== PTBP1 (Uncharacterized protein) in Cavia porcellus ==

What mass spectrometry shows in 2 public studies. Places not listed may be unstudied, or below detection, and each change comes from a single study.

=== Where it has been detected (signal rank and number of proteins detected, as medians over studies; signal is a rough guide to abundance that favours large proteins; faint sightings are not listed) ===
  choroid | #520 of 6700 (1 study)
  cochlea | #280 of 1300 (1 study)
  sclera | #730 of 6100 (1 study)
  retina | #1300 of 6600 (1 study)